# SSHG_00748, Streptomyces albus

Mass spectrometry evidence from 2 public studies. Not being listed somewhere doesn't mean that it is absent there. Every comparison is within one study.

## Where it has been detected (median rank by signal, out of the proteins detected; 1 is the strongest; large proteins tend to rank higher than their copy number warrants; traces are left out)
  cultured cells — #410 of 1800 (2 studies, 310 to 500)

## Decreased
  Streptomyces albus cultures grown in test tubes for 1 day; 1 copy of CYP119 vs control strain without CYP119: 24-fold (n=6)
  Streptomyces albus cultures grown in test tubes for 1 day; 3 copies of CYP119 vs control strain without CYP119: quantified only in No CYP119 (n=6)